Title: TPPP2 Tubulin polymerization promoting protein family member 2 in Sus scrofa

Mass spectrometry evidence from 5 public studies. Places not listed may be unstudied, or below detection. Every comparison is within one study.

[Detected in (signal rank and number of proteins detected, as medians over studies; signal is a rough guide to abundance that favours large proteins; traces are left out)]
sperm  no. 24 of 1500 (2 studies, 14 to 33)
sperm  no. 39 of 1700 (1 study)

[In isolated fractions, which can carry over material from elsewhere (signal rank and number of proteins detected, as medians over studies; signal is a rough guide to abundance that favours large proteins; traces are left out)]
seminal plasma, extracellular vesicles  no. 170 of 1400 (2 studies, 110 to 230)